## AB hydrolase-1 domain-containing protein (PP_3404), Pseudomonas putida

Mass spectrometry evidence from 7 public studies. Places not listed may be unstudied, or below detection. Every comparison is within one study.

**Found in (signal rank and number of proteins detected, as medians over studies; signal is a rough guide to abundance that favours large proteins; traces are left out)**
cultured cells  no. 1200 of 2200 (7 studies, 630 to 1800)

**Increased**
24 h vs 8 h in tubes [Pseudomonas putida KT2440 engineered strain 2595]: quantified only in tube 24 h (n=3)
CRISPRi PP_0814+PP_0815+PP_1506 vs control strain [Pseudomonas putida KT2440 CRISPRi strains engineered for isoprenol production]: 2x (n=3)